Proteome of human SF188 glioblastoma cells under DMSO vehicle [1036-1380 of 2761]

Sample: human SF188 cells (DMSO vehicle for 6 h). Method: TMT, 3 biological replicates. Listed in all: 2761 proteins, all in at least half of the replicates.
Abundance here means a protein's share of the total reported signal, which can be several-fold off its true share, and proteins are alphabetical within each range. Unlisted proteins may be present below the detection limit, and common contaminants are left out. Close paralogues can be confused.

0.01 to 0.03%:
* ABCB7, Iron-sulfur clusters transporter ABCB7, mitochondrial [O75027]
* ABCF1, ATP-binding cassette sub-family F member 1 [Q8NE71]
* ABCF2, ATP-binding cassette sub-family F member 2 [Q9UG63]
* ABHD12, Lysophosphatidylserine lipase ABHD12 [Q8N2K0]
* ACO1, Cytoplasmic aconitate hydratase [P21399]
* ACOT2, Acyl-coenzyme A thioesterase 2, mitochondrial [P49753]
* ADAM10, Disintegrin and metalloproteinase domain-containing protein 10 [O14672]
* ADNP, Activity-dependent neuroprotector homeobox protein [Q9H2P0]
* ADPGK, ADP-dependent glucokinase [Q9BRR6]
* AGK, Acylglycerol kinase, mitochondrial [Q53H12]
* AHCTF1, Protein ELYS [Q8WYP5]
* AHCYL1, S-adenosylhomocysteine hydrolase-like protein 1 [O43865]
* AKAP12, A-kinase anchor protein 12 [Q02952]
* ALG1, Chitobiosyldiphosphodolichol beta-mannosyltransferase [Q9BT22]
* ANXA11, Annexin A11 [P50995]
* AP2S1, AP-2 complex subunit sigma [P53680]
* ARF1, ADP-ribosylation factor 1 [P84077]
* ARID1A, AT-rich interactive domain-containing protein 1A [O14497]
* ARPC5, Actin-related protein 2/3 complex subunit 5 [O15511]
* ASH2L, Set1/Ash2 histone methyltransferase complex subunit ASH2 [Q9UBL3]
* ATAD3B, ATPase family AAA domain-containing protein 3B [Q5T9A4]
* ATP13A1, Endoplasmic reticulum transmembrane helix translocase [Q9HD20]
* ATP2B1, Plasma membrane calcium-transporting ATPase 1 [P20020]
* ATP6AP1, V-type proton ATPase subunit S1 [Q15904]
* ATP6V0D1, V-type proton ATPase subunit d 1 [P61421]
* ATRX, Transcriptional regulator ATRX [P46100]
* B2M, Beta-2-microglobulin [P61769]
* BAZ1A, Bromodomain adjacent to zinc finger domain protein 1A [Q9NRL2]
* BCAT2, Branched-chain-amino-acid aminotransferase, mitochondrial [O15382]
* BOLA2, BolA-like protein 2 [Q9H3K6]
* BZW1, eIF5-mimic protein 2 [Q7L1Q6]
* CAPNS1, Calpain small subunit 1 [P04632]
* CARS1, Cysteine--tRNA ligase, cytoplasmic [P49589]
* CARS2, Probable cysteine--tRNA ligase, mitochondrial [Q9HA77]
* CCDC124, Coiled-coil domain-containing protein 124 [Q96CT7]
* CCDC86, Coiled-coil domain-containing protein 86 [Q9H6F5]
* CD63, CD63 antigen [P08962]
* CDC37, Hsp90 co-chaperone Cdc37 [Q16543]
* CDK11B, Cyclin-dependent kinase 11B [P21127]
* CDV3, Protein CDV3 homolog [Q9UKY7]
* CEP170, Centrosomal protein of 170 kDa [Q5SW79]
* CHORDC1, Cysteine and histidine-rich domain-containing protein 1 [Q9UHD1]
* CHTOP, Chromatin target of PRMT1 protein [Q9Y3Y2]
* CIRBP, Cold-inducible RNA-binding protein [Q14011]
* CLIC4, Chloride intracellular channel protein 4 [Q9Y696]
* CLPB, Mitochondrial disaggregase [Q9H078]
* CLPP, ATP-dependent Clp protease proteolytic subunit, mitochondrial [Q16740]
* CLPTM1, Putative lipid scramblase CLPTM1 [O96005]
* CNPY2, Protein canopy homolog 2 [Q9Y2B0]
* COA6, Cytochrome c oxidase assembly factor 6 homolog [Q5JTJ3]
* COPE, Coatomer subunit epsilon [O14579]
* COPS2, COP9 signalosome complex subunit 2 [P61201]
* COPS4, COP9 signalosome complex subunit 4 [Q9BT78]
* CORO1B, Coronin-1B [Q9BR76]
* COX6B1, Cytochrome c oxidase subunit 6B1 [P14854]
* CPSF2, Cleavage and polyadenylation specificity factor subunit 2 [Q9P2I0]
* CPSF3, Cleavage and polyadenylation specificity factor subunit 3 [Q9UKF6]
* CRNKL1, Crooked neck-like protein 1 [Q9BZJ0]
* CSNK2A2, Casein kinase II subunit alpha' [P19784]
* CSNK2B, Casein kinase II subunit beta [P67870]
* CSTF1, Cleavage stimulation factor subunit 1 [Q05048]
* CTBP1, C-terminal-binding protein 1 [Q13363]
* CTBP2, C-terminal-binding protein 2 [P56545]
* CTNNBL1, Beta-catenin-like protein 1 [Q8WYA6]
* CTSB, Cathepsin B [P07858]
* CWC15, Spliceosome-associated protein CWC15 homolog [Q9P013]
* CYB5R1, NADH-cytochrome b5 reductase 1 [Q9UHQ9]
* DBI, Acyl-CoA-binding protein [P07108]
* DCTN1, Dynactin subunit 1 [Q14203]
* DDX10, Probable ATP-dependent RNA helicase DDX10 [Q13206]
* DDX42, ATP-dependent RNA helicase DDX42 [Q86XP3]
* DDX56, Probable ATP-dependent RNA helicase DDX56 [Q9NY93]
* DIAPH1, Protein diaphanous homolog 1 [O60610]
* DIMT1, Dimethyladenosine transferase [Q9UNQ2]
* DNAJC3, DnaJ homolog subfamily C member 3 [Q13217]
* DNAJC8, DnaJ homolog subfamily C member 8 [O75937]
* DPY30, Protein dpy-30 homolog [Q9C005]
* DYNC1I2, Cytoplasmic dynein 1 intermediate chain 2 [Q13409]
* DYNLL1, Dynein light chain 1, cytoplasmic [P63167]
* DYNLRB1, Dynein light chain roadblock-type 1 [Q9NP97]
* ECI2, Enoyl-CoA delta isomerase 2 [O75521]
* EEA1, Early endosome antigen 1 [Q15075]
* ELOC, Elongin-C [Q15369]
* EMC8, ER membrane protein complex subunit 8 [O43402]
* ENAH, Protein enabled homolog [Q8N8S7]
* EPHA2, Ephrin type-A receptor 2 [P29317]
* EPHX1, Epoxide hydrolase 1 [P07099]
* ERBIN, Erbin [Q96RT1]
* ERGIC1, Endoplasmic reticulum-Golgi intermediate compartment protein 1 [Q969X5]
* ESD, S-formylglutathione hydrolase [P10768]
* ETHE1, Persulfide dioxygenase ETHE1, mitochondrial [O95571]
* EWSR1, RNA-binding protein EWS [Q01844]
* EXOSC5, Exosome complex component RRP46 [Q9NQT4]
* EXOSC6, Exosome complex component MTR3 [Q5RKV6]
* EXOSC8, Exosome complex component RRP43 [Q96B26]
* FADS2, Acyl-CoA 6-desaturase [O95864]
* FAM162A, Protein FAM162A [Q96A26]
* FASTKD5, FAST kinase domain-containing protein 5, mitochondrial [Q7L8L6]
* FHL1, Four and a half LIM domains protein 1 [Q13642]
* FIP1L1, Pre-mRNA 3'-end-processing factor FIP1 [Q6UN15]
* FKBP14, Peptidyl-prolyl cis-trans isomerase FKBP14 [Q9NWM8]
* FKBP8, Peptidyl-prolyl cis-trans isomerase FKBP8 [Q14318]
* FOSL1, Fos-related antigen 1 [P15407]
* FTH1, Ferritin heavy chain [P02794]
* FUNDC2, FUN14 domain-containing protein 2 [Q9BWH2]
* G3BP2, Ras GTPase-activating protein-binding protein 2 [Q9UN86]
* GABARAPL2, Gamma-aminobutyric acid receptor-associated protein-like 2 [P60520]
* GATAD2B, Transcriptional repressor p66-beta [Q8WXI9]
* GCSH, Glycine cleavage system H protein, mitochondrial [P23434]
* GDI1, Rab GDP dissociation inhibitor alpha [P31150]
* GET3, ATPase GET3 [O43681]
* GLA, Alpha-galactosidase A [P06280]
* GLRX3, Glutaredoxin-3 [O76003]
* GNAI3, Guanine nucleotide-binding protein G(i) subunit alpha-3 [P08754]
* GNB4, Guanine nucleotide-binding protein subunit beta-4 [Q9HAV0]
* GNPAT, Dihydroxyacetone phosphate acyltransferase [O15228]
* GOLIM4, Golgi integral membrane protein 4 [O00461]
* GOT1, Aspartate aminotransferase, cytoplasmic [P17174]
* GPATCH4, G patch domain-containing protein 4 [Q5T3I0]
* GRHPR, Glyoxylate reductase/hydroxypyruvate reductase [Q9UBQ7]
* GSR, Glutathione reductase, mitochondrial [P00390]
* GSTO1, Glutathione S-transferase omega-1 [P78417]
* GTF3C1, General transcription factor 3C polypeptide 1 [Q12789]
* HDHD5, Haloacid dehalogenase-like hydrolase domain-containing 5 [Q9BXW7]
* HMGN1, Non-histone chromosomal protein HMG-14 [P05114]
* HNRNPH2, Heterogeneous nuclear ribonucleoprotein H2 [P55795]
* HTATIP2, Protein HTATIP2 [Q9BUP3]
* ICAM1, Intercellular adhesion molecule 1 [P05362]
* IKBIP, Inhibitor of nuclear factor kappa-B kinase-interacting protein [Q70UQ0]
* ILK, Scaffold protein ILK [Q13418]
* IPO4, Importin-4 [Q8TEX9]
* ITGA3, Integrin alpha-3 [P26006]
* ITPA, Inosine triphosphate pyrophosphatase [Q9BY32]
* IWS1, Protein IWS1 homolog [Q96ST2]
* JUP, Junction plakoglobin [P14923]
* LAMP1, Lysosome-associated membrane glycoprotein 1 [P11279]
* LAMP2, Lysosome-associated membrane glycoprotein 2 [P13473]
* LAS1L, Ribosomal biogenesis protein LAS1L [Q9Y4W2]
* LGALS3, Galectin-3 [P17931]
* LIMS1, LIM and senescent cell antigen-like-containing domain protein 1 [P48059]
* LPCAT1, Lysophosphatidylcholine acyltransferase 1 [Q8NF37]
* LSM7, U6 snRNA-associated Sm-like protein LSm7 [Q9UK45]
* LYPLA1, Acyl-protein thioesterase 1 [O75608]
* M6PR, Cation-dependent mannose-6-phosphate receptor [P20645]
* MAGOH, Protein mago nashi homolog [P61326]
* MAIP1, m-AAA protease-interacting protein 1, mitochondrial [Q8WWC4]
* MAP1B, Microtubule-associated protein 1B [P46821]
* MAP2K1, Dual specificity mitogen-activated protein kinase kinase 1 [Q02750]
* MARCKS, Myristoylated alanine-rich C-kinase substrate [P29966]
* MAT2B, Methionine adenosyltransferase 2 subunit beta [Q9NZL9]
* MAVS, Mitochondrial antiviral-signaling protein [Q7Z434]
* MBNL1, Muscleblind-like protein 1 [Q9NR56]
* MDC1, Mediator of DNA damage checkpoint protein 1 [Q14676]
* MECP2, Methyl-CpG-binding protein 2 [P51608]
* MEN1, Menin [O00255]
* MMP14, Matrix metalloproteinase-14 [P50281]
* MPRIP, Myosin phosphatase Rho-interacting protein [Q6WCQ1]
* MPST, 3-mercaptopyruvate sulfurtransferase [P25325]
* MRE11, Double-strand break repair protein MRE11 [P49959]
* MTAP, S-methyl-5'-thioadenosine phosphorylase [Q13126]
* MTCH1, Mitochondrial carrier homolog 1 [Q9NZJ7]
* MTPAP, Poly(A) RNA polymerase, mitochondrial [Q9NVV4]
* NADK2, NAD kinase 2, mitochondrial [Q4G0N4]
* NAP1L4, Nucleosome assembly protein 1-like 4 [Q99733]
* NCAPD2, Condensin complex subunit 1 [Q15021]
* NDUFA10, NADH dehydrogenase [ubiquinone] 1 alpha subcomplex subunit 10, mitochondrial [O95299]
* NDUFA6, NADH dehydrogenase [ubiquinone] 1 alpha subcomplex subunit 6 [P56556]
* NDUFA9, NADH dehydrogenase [ubiquinone] 1 alpha subcomplex subunit 9, mitochondrial [Q16795]
* NDUFAF4, NADH dehydrogenase [ubiquinone] 1 alpha subcomplex assembly factor 4 [Q9P032]
* NDUFS7, NADH dehydrogenase [ubiquinone] iron-sulfur protein 7, mitochondrial [O75251]
* NIFK, MKI67 FHA domain-interacting nucleolar phosphoprotein [Q9BYG3]
* NIPBL, Nipped-B-like protein [Q6KC79]
* NME1, Nucleoside diphosphate kinase A [P15531]
* NOL11, Nucleolar protein 11 [Q9H8H0]
* NPC1, NPC intracellular cholesterol transporter 1 [O15118]
* NPEPPS, Puromycin-sensitive aminopeptidase [P55786]
* NSFL1C, NSFL1 cofactor p47 [Q9UNZ2]
* NTPCR, Cancer-related nucleoside-triphosphatase [Q9BSD7]
* NUCB2, Nucleobindin-2 [P80303]
* NUDT1, Oxidized purine nucleoside triphosphate hydrolase [P36639]
* NUDT5, ADP-sugar pyrophosphatase [Q9UKK9]
* NUP188, Nucleoporin NUP188 [Q5SRE5]
* NUP37, Nucleoporin Nup37 [Q8NFH4]
* NUP43, Nucleoporin Nup43 [Q8NFH3]
* NUP54, Nucleoporin p54 [Q7Z3B4]
* NUP58, Nucleoporin p58/p45 [Q9BVL2]
* NUP62, Nuclear pore glycoprotein p62 [P37198]
* NUP88, Nuclear pore complex protein Nup88 [Q99567]
* NXF1, Nuclear RNA export factor 1 [Q9UBU9]
* OCIAD1, OCIA domain-containing protein 1 [Q9NX40]
* OSBPL8, Oxysterol-binding protein-related protein 8 [Q9BZF1]
* P0DN79, Cystathionine beta-synthase-like protein
* PAK1IP1, p21-activated protein kinase-interacting protein 1 [Q9NWT1]
* PAK2, Serine/threonine-protein kinase PAK 2 [Q13177]
* PCMT1, Protein-L-isoaspartate(D-aspartate) O-methyltransferase [P22061]
* PDCD6, Programmed cell death protein 6 [O75340]
* PDLIM5, PDZ and LIM domain protein 5 [Q96HC4]
* PDP1, [Pyruvate dehydrogenase [acetyl-transferring]]-phosphatase 1, mitochondrial [Q9P0J1]
* PDS5B, Sister chromatid cohesion protein PDS5 homolog B [Q9NTI5]
* PELP1, Proline-, glutamic acid- and leucine-rich protein 1 [Q8IZL8]
* PFAS, Phosphoribosylformylglycinamidine synthase [O15067]
* PFDN2, Prefoldin subunit 2 [Q9UHV9]
* PFDN4, Prefoldin subunit 4 [Q9NQP4]
* PHF5A, PHD finger-like domain-containing protein 5A [Q7RTV0]
* PIGU, GPI-anchor transamidase component PIGU [Q9H490]
* PLIN2, Perilipin-2 [Q99541]
* PLK1, Serine/threonine-protein kinase PLK1 [P53350]
* PLRG1, Pleiotropic regulator 1 [O43660]
* PLXNB2, Plexin-B2 [O15031]
* PNP, Purine nucleoside phosphorylase [P00491]
* POLDIP2, Polymerase delta-interacting protein 2 [Q9Y2S7]
* POLR1B, DNA-directed RNA polymerase I subunit RPA2 [Q9H9Y6]
* POLR2B, DNA-directed RNA polymerase II subunit RPB2 [P30876]
* POLR2E, DNA-directed RNA polymerases I, II, and III subunit RPABC1 [P19388]
* PON2, Serum paraoxonase/arylesterase 2 [Q15165]
* PPA2, Inorganic pyrophosphatase 2, mitochondrial [Q9H2U2]
* PPAN, Suppressor of SWI4 1 homolog [Q9NQ55]
* PPHLN1, Periphilin-1 [Q8NEY8]
* PPM1G, Protein phosphatase 1G [O15355]
* PPP5C, Serine/threonine-protein phosphatase 5 [P53041]
* PRKAR1A, cAMP-dependent protein kinase type I-alpha regulatory subunit [P10644]
* PRKAR2A, cAMP-dependent protein kinase type II-alpha regulatory subunit [P13861]
* PRRC2C, Protein PRRC2C [Q9Y520]
* PSMB4, Proteasome subunit beta type-4 [P28070]
* PSMB6, Proteasome subunit beta type-6 [P28072]
* PSMD7, 26S proteasome non-ATPase regulatory subunit 7 [P51665]
* PTCD3, Small ribosomal subunit protein mS39 [Q96EY7]
* PTK7, Inactive tyrosine-protein kinase 7 [Q13308]
* PUS1, Pseudouridylate synthase 1 homolog [Q9Y606]
* RAB32, Ras-related protein Rab-32 [Q13637]
* RAB4A, Ras-related protein Rab-4A [P20338]
* RAB5A, Ras-related protein Rab-5A [P20339]
* RAB6A, Ras-related protein Rab-6A [P20340]
* RACGAP1, Rac GTPase-activating protein 1 [Q9H0H5]
* RBBP7, Histone-binding protein RBBP7 [Q16576]
* RBM3, RNA-binding protein 3 [P98179]
* RECQL, ATP-dependent DNA helicase Q1 [P46063]
* REXO4, RNA exonuclease 4 [Q9GZR2]
* RFC2, Replication factor C subunit 2 [P35250]
* RFC5, Replication factor C subunit 5 [P40937]
* RHOT2, Mitochondrial Rho GTPase 2 [Q8IXI1]
* RNPS1, RNA-binding protein with serine-rich domain 1 [Q15287]
* RO60, RNA-binding protein RO60 [P10155]
* RPA1, Replication protein A 70 kDa DNA-binding subunit [P27694]
* RRAS2, Ras-related protein R-Ras2 [P62070]
* RRP9, U3 small nucleolar RNA-interacting protein 2 [O43818]
* SACM1L, Phosphatidylinositol-3-phosphatase SAC1 [Q9NTJ5]
* SAE1, SUMO-activating enzyme subunit 1 [Q9UBE0]
* SART3, Spliceosome associated factor 3, U4/U6 recycling protein [Q15020]
* SCAF11, Protein SCAF11 [Q99590]
* SCARB2, Lysosome membrane protein 2 [Q14108]
* SCFD1, Sec1 family domain-containing protein 1 [Q8WVM8]
* SCRIB, Protein scribble homolog [Q14160]
* SDAD1, Protein SDA1 homolog [Q9NVU7]
* SDCBP, Syntenin-1 [O00560]
* SEH1L, Nucleoporin SEH1 [Q96EE3]
* SEPHS1, Selenide, water dikinase 1 [P49903]
* SERPINB6, Serpin B6 [P35237]
* SF1, Splicing factor 1 [Q15637]
* SF3A2, Splicing factor 3A subunit 2 [Q15428]
* SF3B4, Splicing factor 3B subunit 4 [Q15427]
* SF3B6, Splicing factor 3B subunit 6 [Q9Y3B4]
* SKIC8, Superkiller complex protein 8 [Q9GZS3]
* SLC25A11, Mitochondrial 2-oxoglutarate/malate carrier protein [Q02978]
* SLC2A1, Solute carrier family 2, facilitated glucose transporter member 1 [P11166]
* SLC7A1, High affinity cationic amino acid transporter 1 [P30825]
* SLC7A5, Large neutral amino acids transporter small subunit 1 [Q01650]
* SMC4, Structural maintenance of chromosomes protein 4 [Q9NTJ3]
* SMPD4, Sphingomyelin phosphodiesterase 4 [Q9NXE4]
* SNAP23, Synaptosomal-associated protein 23 [O00161]
* SNRNP40, U5 small nuclear ribonucleoprotein 40 kDa protein [Q96DI7]
* SPARC, SPARC [P09486]
* SPATS2L, SPATS2-like protein [Q9NUQ6]
* SPCS1, Signal peptidase complex subunit 1 [Q9Y6A9]
* SPCS3, Signal peptidase complex subunit 3 [P61009]
* SPTLC1, Serine palmitoyltransferase 1 [O15269]
* SRFBP1, Serum response factor-binding protein 1 [Q8NEF9]
* SRI, Sorcin [P30626]
* SRP68, Signal recognition particle subunit SRP68 [Q9UHB9]
* SRP9, Signal recognition particle 9 kDa protein [P49458]
* SRRM1, Serine/arginine repetitive matrix protein 1 [Q8IYB3]
* SRSF11, Serine/arginine-rich splicing factor 11 [Q05519]
* SRSF2, Serine/arginine-rich splicing factor 2 [Q01130]
* SSR1, Translocon-associated protein subunit alpha [P43307]
* SSR4, Translocon-associated protein subunit delta [P51571]
* STAG2, Cohesin subunit SA-2 [Q8N3U4]
* STAT3, Signal transducer and activator of transcription 3 [P40763]
* STEAP3, Metalloreductase STEAP3 [Q658P3]
* STOM, Stomatin [P27105]
* STXBP3, Syntaxin-binding protein 3 [O00186]
* SUGP2, SURP and G-patch domain-containing protein 2 [Q8IX01]
* SUMF2, Inactive C-alpha-formylglycine-generating enzyme 2 [Q8NBJ7]
* SUMO1, Small ubiquitin-related modifier 1 [P63165]
* SUMO2, Small ubiquitin-related modifier 2 [P61956]
* SUN1, SUN domain-containing protein 1 [O94901]
* SUPT6H, Transcription elongation factor SPT6 [Q7KZ85]
* SUPV3L1, ATP-dependent RNA helicase SUPV3L1, mitochondrial [Q8IYB8]
* SYMPK, Symplekin [Q92797]
* TACO1, Translational activator of cytochrome c oxidase 1 [Q9BSH4]
* TAGLN, Transgelin [Q01995]
* TBCB, Tubulin-folding cofactor B [Q99426]
* TBL1XR1, F-box-like/WD repeat-containing protein TBL1XR1 [Q9BZK7]
* TFAM, Transcription factor A, mitochondrial [Q00059]
* THOC1, THO complex subunit 1 [Q96FV9]
* THOC3, THO complex subunit 3 [Q96J01]
* THOC7, THO complex subunit 7 [Q6I9Y2]
* TIAL1, Nucleolysin TIAR [Q01085]
* TIMM8B, Mitochondrial import inner membrane translocase subunit Tim8 B [Q9Y5J9]
* TIMM9, Mitochondrial import inner membrane translocase subunit Tim9 [Q9Y5J7]
* TM9SF4, Transmembrane 9 superfamily member 4 [Q92544]
* TMEM109, Voltage-gated monoatomic cation channel TMEM109 [Q9BVC6]
* TMEM214, Transmembrane protein 214 [Q6NUQ4]
* TOMM34, Mitochondrial import receptor subunit TOM34 [Q15785]
* TOMM5, Mitochondrial import receptor subunit TOM5 homolog [Q8N4H5]
* TOR1AIP2, Torsin-1A-interacting protein 2 [Q8NFQ8]
* TPBG, Trophoblast glycoprotein [Q13641]
* TPM2, Tropomyosin beta chain [P07951]
* TPP1, Tripeptidyl-peptidase 1 [O14773]
* TPP2, Tripeptidyl-peptidase 2 [P29144]
* TPX2, Targeting protein for Xklp2 [Q9ULW0]
* TRA2A, Transformer-2 protein homolog alpha [Q13595]
* TRIP12, E3 ubiquitin-protein ligase TRIP12 [Q14669]
* TRRAP, Transformation/transcription domain-associated protein [Q9Y4A5]
* TSPO, Translocator protein [P30536]
* TSR1, Pre-rRNA-processing protein TSR1 homolog [Q2NL82]
* TST, Thiosulfate sulfurtransferase [Q16762]
* TTLL12, Tubulin--tyrosine ligase-like protein 12 [Q14166]
* TUBA4A, Tubulin alpha-4A chain [P68366]
* TWF2, Twinfilin-2 [Q6IBS0]
* TXN2, Thioredoxin, mitochondrial [Q99757]
* UAP1, UDP-N-acetylhexosamine pyrophosphorylase [Q16222]
* UBA2, SUMO-activating enzyme subunit 2 [Q9UBT2]
* UBL5, Ubiquitin-like protein 5 [Q9BZL1]
* UPF1, Regulator of nonsense transcripts 1 [Q92900]
* UQCRQ, Cytochrome b-c1 complex subunit 8 [O14949]
* USO1, General vesicular transport factor p115 [O60763]
* USP14, Ubiquitin carboxyl-terminal hydrolase 14 [P54578]
* VAMP3, Vesicle-associated membrane protein 3 [Q15836]
* VIRMA, Protein virilizer homolog [Q69YN4]
* VPS35, Vacuolar protein sorting-associated protein 35 [Q96QK1]
* WDR18, WD repeat-containing protein 18 [Q9BV38]
* WDR75, WD repeat-containing protein 75 [Q8IWA0]
* WLS, Protein wntless homolog [Q5T9L3]
* ZNF207, BUB3-interacting and GLEBS motif-containing protein ZNF207 [O43670]
* ZYX, Zyxin [Q15942]